Title: pslJ (PslJ), Pseudomonas aeruginosa [Q9I1M9]

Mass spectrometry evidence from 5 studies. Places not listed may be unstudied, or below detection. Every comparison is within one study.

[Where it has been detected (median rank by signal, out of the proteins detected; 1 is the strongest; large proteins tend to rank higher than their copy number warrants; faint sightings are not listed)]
* cultured cells; rank 2200 of 4000 (2 studies, 2000 to 2400)
* cultured cells (Pseudomonas aeruginosa with Pseudomonas phage WCHPA-P1); rank 2100 of 3400 (1 study)

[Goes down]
* nutrient-replete growth vs 48 h nitrogen starvation — Pseudomonas aeruginosa UCBPP-PA14 cells in MOPS minimal medium — 21× (n=4)
* 10 µM D3 vs DMSO — Pseudomonas aeruginosa PAO1 cells — 2.1× (n=4)